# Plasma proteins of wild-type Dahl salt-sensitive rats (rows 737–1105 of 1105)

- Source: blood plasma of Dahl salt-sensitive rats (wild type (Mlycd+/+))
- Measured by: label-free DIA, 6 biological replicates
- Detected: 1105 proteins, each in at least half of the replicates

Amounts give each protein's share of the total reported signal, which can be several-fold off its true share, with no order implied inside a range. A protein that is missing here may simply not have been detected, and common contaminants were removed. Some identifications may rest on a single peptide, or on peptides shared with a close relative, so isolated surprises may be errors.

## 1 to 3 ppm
gene	accession	protein name
A0A0G2K1E1	A0A0G2K1E1	
A0A8I5Y1J2	A0A8I5Y1J2	
A0A8I6A1V1	A0A8I6A1V1	
A0A8I6A4N7	A0A8I6A4N7	
A0A8I6GB19	A0A8I6GB19	
A0A8I6GK94	A0A8I6GK94	
A2ml1	A0A8I6A8Q1	Alpha-2-macroglobulin-like 1
AC097037.1	D3ZLM1	Ig-like domain-containing protein
Acly	P16638	ATP-citrate synthase
Actn4	Q9QXQ0	Alpha-actinin-4
Acy1a	Q6AYS7	Aminoacylase-1A
Adgrl4	Q9ESC1	Adhesion G protein-coupled receptor L4
Adh5	P12711	Alcohol dehydrogenase class-3
Adsl	A0A8I5ZTN5	Adenylosuccinate lyase
Agrn	P25304	Agrin
Akr1a1	P51635	Aldo-keto reductase family 1 member A1
Akr1d1	P31210	Aldo-keto reductase family 1 member D1
Alad	P06214	Delta-aminolevulinic acid dehydratase
Alcam	O35112	CD166 antigen
Aldh1l1	P28037	Cytosolic 10-formyltetrahydrofolate dehydrogenase
Aldh2/Aldh1a7/Aldh1a1/…	P11884	Aldehyde dehydrogenase, mitochondrial
Aldh7a1	Q64057	Alpha-aminoadipic semialdehyde dehydrogenase
Alpi	P15693	Intestinal-type alkaline phosphatase 1
Arhgdia	Q5XI73	Rho GDP-dissociation inhibitor 1
Asl	P20673	Argininosuccinate lyase
Atp5f1b	P10719	ATP synthase F(1) complex catalytic subunit beta, mitochondrial
Atp6v1a	A0A1W2Q641	V-type proton ATPase catalytic subunit A
B4gat1	D3ZHA1	Beta-1,4-glucuronyltransferase 1
Baat	Q63276	Bile acid-CoA:amino acid N-acyltransferase
Bhmt2	Q68FT5	S-methylmethionine--homocysteine S-methyltransferase BHMT2
Blmh	P70645	Bleomycin hydrolase
Bpifb3	Q05701	BPI fold-containing family B member 3
C1qtnf3	B1WC91	Complement C1q tumor necrosis factor-related protein 3
C1qtnf5	Q5FVH0	Complement C1q tumor necrosis factor-related protein 5
Cachd1	A0A8I6A388	VWFA and cache domain-containing protein 1
Cadm1	Q6AYP5	Cell adhesion molecule 1
Cap1	Q08163	Adenylyl cyclase-associated protein 1
Capn1	P97571	Calpain-1 catalytic subunit
Carhsp1	Q9WU49	Calcium-regulated heat stable protein 1
Cd14	Q63691	Monocyte differentiation antigen CD14
Cd47	P97829	Leukocyte surface antigen CD47
Cdh3	F1LMI3	Cadherin 3
Cela1	P00773	Chymotrypsin-like elastase family member 1
Cela2a	P00774	Chymotrypsin-like elastase family member 2A
Ces1f	Q64573	Liver carboxylesterase 1F
Ces2c	O70631	Acylcarnitine hydrolase
Chl1	M0RC17	Neural cell adhesion molecule L1-like protein
Cilp	D3ZGB8	Cartilage intermediate layer protein
Ckm	P00564	Creatine kinase M-type
Clec4f	P10716	C-type lectin domain family 4 member F
Clic1	Q6MG61	Chloride intracellular channel protein 1
Cntn2	P22063	Contactin-2
Col11a1	P20909	Collagen alpha-1(XI) chain
Col11a2	A0A0G2K069	Collagen alpha-2(XI) chain
Col15a1	A0A0G2JV12	Collagen type XV alpha 1 chain
Col18a1	A0A8I6GLR1	Collagen alpha-1(XVIII) chain
Col5a1	Q9JI03	Collagen alpha-1(V) chain
Coro1a	Q91ZN1	Coronin-1A
Coro1b	O89046	Coronin-1B
Cotl1	B0BNA5	Coactosin-like protein
Cpd	Q9JHW1	Carboxypeptidase D
Cps1	P07756	Carbamoyl-phosphate synthase [ammonia], mitochondrial
Csf1	Q8JZQ0	Macrophage colony-stimulating factor 1
Cspg4	Q00657	Chondroitin sulfate proteoglycan 4
Cycs	P62898	Cytochrome c, somatic
D3ZQR5	D3ZQR5	
Dmkn	B2RYK9	Dermokine
Dpp7	Q9EPB1	Dipeptidyl peptidase 2
Dpys	Q63150	Dihydropyrimidinase
Dpysl2	P47942	Dihydropyrimidinase-related protein 2
Efna1	P97553	Ephrin-A1
Eif5a	Q3T1J1	Eukaryotic translation initiation factor 5A-1
Enpp3	P97675	Ectonucleotide pyrophosphatase/phosphodiesterase family member 3
ENSRNOG00000063638	A0A8I5ZMX9	Immunoglobulin heavy constant epsilon
ENSRNOG00000066082	A0A8I5ZXY4	Ig-like domain-containing protein
ENSRNOG00000070244	A0A8I6ASD7	Ig-like domain-containing protein
Esd	B0BNE5	S-formylglutathione hydrolase
Extl1	D3ZLU1	Exostosin-like 1
F7EKI5	F7EKI5	
F8	D3ZEB1	Coagulation factor VIII
Fam171a1	A0A8I6AEW7	Family with sequence similarity 171, member A1
Fat1	A0A0G2K5L1	FAT atypical cadherin 1
Fermt3	B2GVB9	FERM domain containing kindlin 3
Fh	P14408	Fumarate hydratase, mitochondrial
Flna	A0A8I5ZV49	Filamin A
Gclc	P19468	Glutamate--cysteine ligase catalytic subunit
Gla	D3ZJF9	Alpha-galactosidase
Glb1	D3ZUM4	Beta-galactosidase
Gldn	Q80WL1	Gliomedin
Glo1	Q6P7Q4	Lactoylglutathione lyase
Glud1	P10860	Glutamate dehydrogenase 1, mitochondrial
Glycam1	Q04807	Glycosylation-dependent cell adhesion molecule 1
Golm1	A0A8I5ZPY1	Golgi membrane protein 1
Gp5	O08770	Platelet glycoprotein V
Gpi	Q6P6V0	Glucose-6-phosphate isomerase
Gsta1/Gsta2	P00502	Glutathione S-transferase alpha-1
Gstp1	P04906	Glutathione S-transferase P
Gusb	P06760	Beta-glucuronidase
Has1	Q8CH93	Hyaluronan synthase 1
Hnrnpa2b1	A7VJC2	Heterogeneous nuclear ribonucleoproteins A2/B1
Hnrnpc	G3V9R8	Heterogeneous nuclear ribonucleoprotein C
Hspd1	P63039	60 kDa heat shock protein, mitochondrial
Icam1	Q00238	Intercellular adhesion molecule 1
Ift46	Q6AXQ9	Intraflagellar transport protein 46 homolog
Ighl12	A0A8I5ZL34	Ig-like domain-containing protein
Itga2b	A0A8I6GGN2	Integrin alpha-IIb
Itm2b	Q5XIE8	Integral membrane protein 2B
Itpa	D3ZW55	Inosine triphosphate pyrophosphatase
Lamb1	D3ZQN7	Laminin subunit beta-1
Lamc1	F1MAA7	Laminin subunit gamma-1
Ldhal6b	Q7TNA8	L-lactate dehydrogenase
Lilrb3l	A0A0G2KBC9	Leukocyte immunoglobulin-like receptor subfamily B member 3-like
Lrrn4	F1LTX4	Leucine rich repeat neuronal 4
Lta4h	P30349	Leukotriene A-4 hydrolase
Lysmd3	Q5M836	LysM and putative peptidoglycan-binding domain-containing protein 3
Man2a1	P28494	Alpha-mannosidase 2
Man2a2	A0A0G2JWG1	Alpha-mannosidase
Mdh2	P04636	Malate dehydrogenase, mitochondrial
Metrnl	Q5RJL6	Meteorin-like protein
Mmrn2	D4ABX6	Multimerin-2
Mogs	O88941	Mannosyl-oligosaccharide glucosidase
Mpo	A0A0G2K1A2	Myeloperoxidase
Myh9	Q62812	Myosin-9
Myl6	Q64119	Myosin light polypeptide 6
Naglu	D3ZZL3	Alpha-N-acetylglucosaminidase
Ndst1	Q02353	Bifunctional heparan sulfate N-deacetylase/N-sulfotransferase 1
Nid2	B5DFC9	Nidogen-2
Nme3	G3V816	Nucleoside diphosphate kinase
Npepps	F1M9V7	Aminopeptidase
Npl	Q66H59	N-acetylneuraminate lyase
Nrp2	O35276	Neuropilin-2
Nt5e	P21588	5'-nucleotidase
Olfm1	Q62609	Noelin
Olfm4	D3ZMI6	Olfactomedin 4
Olfml2b	D4A0J7	Olfactomedin-like 2B
Osmr	Q65Z14	Oncostatin-M-specific receptor subunit beta
P01883	P01883	Ig delta chain C region
Pah	P04176	Phenylalanine-4-hydroxylase
Park7	O88767	Parkinson disease protein 7 homolog
Pcdh12	F1MA46	Protocadherin-12
Pcolce	O08628	Procollagen C-endopeptidase enhancer 1
Pdcd6	G3V7W1	Programmed cell death protein 6
Pfkl	P30835	ATP-dependent 6-phosphofructokinase, liver type
Pfkp	P47860	ATP-dependent 6-phosphofructokinase, platelet type
Pgam2	P16290	Phosphoglycerate mutase 2
Pik3c2a	D3ZTF6	Phosphatidylinositol 4-phosphate 3-kinase C2 domain-containing subunit alpha
Pklr	P12928	Pyruvate kinase PKLR
Pla2g15	Q675A5	Lysosomal phospholipase A and acyltransferase
Plbd2	Q4QQW8	Putative phospholipase B-like 2
Pld4	G3V904	Phospholipase D family, member 4
Plod2	Q811A3	Procollagen-lysine,2-oxoglutarate 5-dioxygenase 2
Plxnd1	D4AA77	Plexin-D1
Prdx6	O35244	Peroxiredoxin-6
Prrc1	Q3T1I4	Protein PRRC1
Ptprm	A0A0G2K8V0	protein-tyrosine-phosphatase
Ptprs	Q64605	Receptor-type tyrosine-protein phosphatase S
Pxdn	A0A0G2JWB6	Peroxidasin
Pygb	P53534	Glycogen phosphorylase, brain form
Q5XIT5	Q5XIT5	
Rab8b	P70550	Ras-related protein Rab-8B
Reg3b	P25031	Regenerating islet-derived protein 3-beta
Rig1	D4ADT5	RNA helicase
Rpl27	P61354	Large ribosomal subunit protein eL27
Scg3	P47868	Secretogranin-3
Sdf4	Q91ZS3	45 kDa calcium-binding protein
Serpinb6a	A0A8I6A6H8	Serpin B6
Sgsh	A0A8I5ZZ84	N-sulfoglucosamine sulfohydrolase
Sort1	O54861	Sortilin
Spn	P13838	Leukosialin
Spon2	Q9WV75	Spondin-2
Srgn	P04917	Serglycin
St8sia1	G3V7T2	Alpha-N-acetylneuraminide alpha-2,8-sialyltransferase
Stab1	D3ZWH1	Stabilin 1
Sult1a1	P17988	Sulfotransferase 1A1
Svep1	P0C6B8	Sushi, von Willebrand factor type A, EGF and pentraxin domain-containing protein 1
Tagln2	Q5XFX0	Transgelin-2
Tie1	B5DFD6	Tyrosine-protein kinase receptor Tie-1
Timp2	P30121	Metalloproteinase inhibitor 2
Tln1	G3V852	Talin 1
Tmem132a	Q80WF4	Transmembrane protein 132A
Tpi1	P48500	Triosephosphate isomerase
Tpp1	Q9EQV6	Tripeptidyl-peptidase 1
Tsku	Q6QMY6	Tsukushi
Txnl1	Q920J4	Thioredoxin-like protein 1
Uba1	Q5U300	Ubiquitin-like modifier-activating enzyme 1
Uggt1	Q9JLA3	UDP-glucose:glycoprotein glucosyltransferase 1
Umod	P27590	Uromodulin
Wdr1	Q5RKI0	WD repeat-containing protein 1
Ywhag	P61983	14-3-3 protein gamma
Ywhaq	P68255	14-3-3 protein theta

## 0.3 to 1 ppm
gene name	accession	name
A0A0G2K9L0	A0A0G2K9L0	
A0A8I5ZQ24	A0A8I5ZQ24	
A0A8I6ADM1	A0A8I6ADM1	
A0A8I6AH64	A0A8I6AH64	
A0A8I6AHX1	A0A8I6AHX1	
A0A8I6AI88	A0A8I6AI88	
A0A8I6ANC4	A0A8I6ANC4	
A0A8I6G4F0	A0A8I6G4F0	
Acaa1b/Acaa1a	P07871	3-ketoacyl-CoA thiolase B, peroxisomal
Acp3	P20646	Prostatic acid phosphatase
Actn1	Q9Z1P2	Alpha-actinin-1
Agl	D4AEH9	Glycogen debranching enzyme
Ahnak	A0A0G2JUA5	AHNAK nucleoprotein
Akr7a2	Q8CG45	Aflatoxin B1 aldehyde reductase member 2
Aldoc	P09117	Fructose-bisphosphate aldolase C
Alpl	P08289	Alkaline phosphatase, tissue-nonspecific isozyme
Amy2	P00689	Pancreatic alpha-amylase
Aoc3	O08590	Amine oxidase [copper-containing] 3
Aox1	Q9Z0U5	Aldehyde oxidase 1
Arpc1a	Q99PD4	Actin-related protein 2/3 complex subunit 1A
Aspdh	Q5I0J9	Aspartate dehydrogenase domain-containing protein
Atox1	Q9WUC4	Copper transport protein ATOX1
Atp1a1/Atp1a2/Atp1a3/…	P06685	Sodium/potassium-transporting ATPase subunit alpha-1
Bin2	Q68FR2	Bridging integrator 2
Blvra	P46844	Biliverdin reductase A
Cadm3	Q1WIM3	Cell adhesion molecule 3
Cand1	P97536	Cullin-associated NEDD8-dissociated protein 1
Capg	Q6AYC4	Macrophage-capping protein
Capza2	Q3T1K5	F-actin-capping protein subunit alpha-2
Cast	P27321	Calpastatin
Ccdc126	B5DEZ3	Coiled-coil domain containing 126
Chrd	Q63148	Chordin
Cltc	P11442	Clathrin heavy chain 1
Cmpk1	Q4KM73	UMP-CMP kinase
Cmpk2	D3ZC63	UMP-CMP kinase 2, mitochondrial
Col6a5	A0A0G2JTX7	Collagen alpha-5(VI) chain
Comt	P22734	Catechol O-methyltransferase
Crabp2/Crabp1	P51673	Cellular retinoic acid-binding protein 2
Cth	P18757	Cystathionine gamma-lyase
Cyb5a	P00173	Cytochrome b5
Cyp2b3	P13107	Cytochrome P450 2B3
Ddc	P14173	Aromatic-L-amino-acid decarboxylase
Dpep1	P31430	Dipeptidase 1
Dstn	Q7M0E3	Destrin
Dync2h1	Q9JJ79	Cytoplasmic dynein 2 heavy chain 1
ENSRNOG00000063713	A0A8I6AKH5	Ig-like domain-containing protein
Ftl1/Ripor2	P02793	Ferritin light chain 1
G6pdx	P05370	Glucose-6-phosphate 1-dehydrogenase
Gaa	Q6P7A9	Lysosomal alpha-glucosidase
Gba1	M0R3L8	Glucosylceramidase
Gcnt2	Q6T5D9	Glucosaminyl (N-acetyl) transferase 2
Gdi1	P50398	Rab GDP dissociation inhibitor alpha
Gk	Q63060	Glycerol kinase
Gspt1	Q6AYD5	G1 to S phase transition 1
Gxylt1	Q6GX83	Glucoside xylosyltransferase 1
Hal	P21213	Histidine ammonia-lyase
Hmcn2	A0A8I5ZQ55	Hemicentin 2
Hnrnpa1	P04256	Heterogeneous nuclear ribonucleoprotein A1
Igsf1	Q925N6	Immunoglobulin superfamily member 1
Ilk	Q99J82	Scaffold protein ILK
Itgal	F1LP44	Integrin subunit alpha L
Lamb2	P15800	Laminin subunit beta-2
Lmna	P48679	Prelamin-A/C
M0RCL7	M0RCL7	
Mgat5	Q08834	Alpha-1,6-mannosylglycoprotein 6-beta-N-acetylglucosaminyltransferase A
Msln	Q9ERA7	Mesothelin
Myo9b	Q63358	Unconventional myosin-IXb
Ndrg1	Q6JE36	Protein NDRG1
P4ha2	A0A8I6ASK1	procollagen-proline 4-dioxygenase
Pafah1b2	O35264	Platelet-activating factor acetylhydrolase IB subunit alpha2
Papss2	B5DFH4	3'-phosphoadenosine 5'-phosphosulfate synthase 2
Pcdh1	A0A0G2K6T9	Protocadherin 1
Pcyox1l	B5DEI0	Pcyox1l protein
Pdgfra	P20786	Platelet-derived growth factor receptor alpha
Pdia4	P38659	Protein disulfide-isomerase A4
Pdia6	Q63081	Protein disulfide-isomerase A6
Pecam1	Q3SWT0	Platelet endothelial cell adhesion molecule
Pfkm	P47858	ATP-dependent 6-phosphofructokinase, muscle type
Pgm3	B2RYN0	Phosphoacetylglucosamine mutase
Ppa1	F7EPH4	inorganic diphosphatase
Ppm1a	P20650	Protein phosphatase 1A
Ppp2r2a	P36876	Serine/threonine-protein phosphatase 2A 55 kDa regulatory subunit B alpha isoform
Prdx5	Q9R063	Peroxiredoxin-5, mitochondrial
Prkar1a	P09456	cAMP-dependent protein kinase type I-alpha regulatory subunit
Psme1	Q63797	Proteasome activator complex subunit 1
Pycr3	Q5PQJ6	Pyrroline-5-carboxylate reductase 3
Qpct	D4AC85	Glutaminyl-peptide cyclotransferase
Qsox2	D3ZP13	Sulfhydryl oxidase
Rab2a	P05712	Ras-related protein Rab-2A
Rad23b	Q4KMA2	UV excision repair protein RAD23 homolog B
Rap1a	P62836	Ras-related protein Rap-1A
Rhog	Q32PX6	Rho-related GTP-binding protein RhoG
Robo1	O55005	Roundabout homolog 1
Rpl31	P62902	Large ribosomal subunit protein eL31
Rps15a	P62246	Small ribosomal subunit protein uS8
Rps18	P62271	Small ribosomal subunit protein uS13
Rps4x	P62703	Small ribosomal subunit protein eS4
Sap18	G3V7F6	Histone deacetylase complex subunit SAP18
Sdk1	A0A8I6A427	Sidekick cell adhesion molecule 1
Sfpq	A0A8I6GFD8	Splicing factor proline and glutamine rich
Shmt1	A0A8I5ZKU9	Serine hydroxymethyltransferase
Sil1	Q6P6S4	Nucleotide exchange factor SIL1
Snrpb/Snrpn	P17136	Small nuclear ribonucleoprotein-associated protein B
St13	P50503	Hsc70-interacting protein
St3gal1	A0A1W2Q5Z7	CMP-N-acetylneuraminate-beta-galactosamide-alpha-2,3-sialyltransferase 1
Tfr2	B2GUY2	Transferrin receptor protein 2
Tor2a	Q6AYR4	Torsin-2A
Tor3a	Q5M936	Torsin-3A
Tpt1	P63029	Translationally-controlled tumor protein
Tubb1	M0R8B6	Tubulin beta chain
Twf1	Q5RJR2	Twinfilin-1
Ugdh	O70199	UDP-glucose 6-dehydrogenase
Upb1	Q03248	Beta-ureidopropionase
Uroc1	D3ZIC2	Urocanate hydratase
Vapa	Q9Z270	Vesicle-associated membrane protein-associated protein A
Xpnpep1	O54975	Xaa-Pro aminopeptidase 1
Yes1/Mak/Hck/…	F1LM93	Tyrosine-protein kinase Yes

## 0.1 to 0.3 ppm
symbol	protein id	protein name
Acox2	P97562	Peroxisomal acyl-coenzyme A oxidase 2
Akr1c13	A0A8I6AD50	Aldo-keto reductase family 1, member C13
Angptl8	D3ZMI0	Angiopoietin-like 8
Asah1	Q6P7S1	Acid ceramidase
B3gnt5	Q99NB2	Lactosylceramide 1,3-N-acetyl-beta-D-glucosaminyltransferase
Cald1	Q62736	Non-muscle caldesmon
Cops5	F7EUU4	COP9 signalosome complex subunit 5
Csrp1	P47875	Cysteine and glycine-rich protein 1
Cyc1	D3ZFQ8	Cytochrome c-1
Dpp3	O55096	Dipeptidyl peptidase 3
Dpp9	A0A8I6GBE0	dipeptidyl-peptidase IV
Eml2	Q6P6T4	Echinoderm microtubule-associated protein-like 2
Fcrl2	F1M652	Fc receptor-like 2
Galm	Q66HG4	Galactose mutarotase
Galnt2	A0A8I6AU26	Polypeptide N-acetylgalactosaminyltransferase
Gckr	Q07071	Glucokinase regulatory protein
Gpc1	P35053	Glypican-1
Hao1	B0BNF9	2-Hydroxyacid oxidase 1
Hnrnpf/Hnrnph1	Q794E4	Heterogeneous nuclear ribonucleoprotein F
Hnrnpk	P61980	Heterogeneous nuclear ribonucleoprotein K
Igkvl11	F1LUS1	Immunoglobulin kappa variable like 14
Itga11	F1LUU1	Integrin subunit alpha 11
Itga4	D3ZMQ3	Integrin alpha-4
Kpnb1	P52296	Importin subunit beta-1
Kyat3	Q58FK9	Kynurenine--oxoglutarate transaminase 3
Lrig2	D3ZQV2	Leucine-rich repeats and immunoglobulin-like domains protein 2
Lsp1	A0A8I5ZYW3	Lymphocyte-specific protein 1
Mmrn1	D4A3E0	Multimerin-1
Mttp	D4A1W8	Microsomal triglyceride transfer protein large subunit
Nampt	Q80Z29	Nicotinamide phosphoribosyltransferase
Pabpc1	Q9EPH8	Polyadenylate-binding protein 1
Pdcd6ip	Q9QZA2	Programmed cell death 6-interacting protein
Pkhd1l1	D4A9R2	Fibrocystin-L
Pls3	Q63598	Plastin-3
Pofut1	Q6EV70	GDP-fucose protein O-fucosyltransferase 1
Rab7a	P09527	Ras-related protein Rab-7a
Rpl17	P24049	Large ribosomal subunit protein uL22
Scly	Q68FT9	Selenocysteine lyase
Sdk2	A0A0G2K999	Sidekick cell adhesion molecule 2
Spr	P18297	Sepiapterin reductase
Stk35	D3ZKU3	Serine/threonine-protein kinase 35
Tagln	P31232	Transgelin
Ttll12	D4A1Q9	Tubulin tyrosine ligase like 12
Xpo1	Q80U96	Exportin-1
Xxylt1	D4ADL7	Xyloside xylosyltransferase 1

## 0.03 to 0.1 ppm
gene	protein id	description
Acp1	P41498	Low molecular weight phosphotyrosine protein phosphatase
Cpox	Q3B7D0	Oxygen-dependent coproporphyrinogen-III oxidase, mitochondrial
ENSRNOG00000070249	A0A8I6GKE3	Globin domain-containing protein
Gcg	P06883	Pro-glucagon
Gclm	P48508	Glutamate--cysteine ligase regulatory subunit
Gsdmd	A0A096MJ11	Gasdermin D
Idh2	P56574	Isocitrate dehydrogenase [NADP], mitochondrial
Inhbb	P17491	Inhibin beta B chain
Mgat4d	Q4V8F8	Alpha-1,3-mannosyl-glycoprotein 4-beta-N-acetylglucosaminyltransferase-like protein MGAT4D
Nrbp1	A0A8I6GAD6	Nuclear receptor-binding protein
Prnp	P13852	Major prion protein
Q5M849	Q5M849	
Sec14l2	Q99MS0	SEC14-like protein 2
Sectm1a	A0A8I6AEM6	Secreted and transmembrane 1A
Serpine1	P20961	Plasminogen activator inhibitor 1
Tek	D3ZCD0	receptor protein-tyrosine kinase
Txndc5	D3ZZC1	Thioredoxin domain-containing protein 5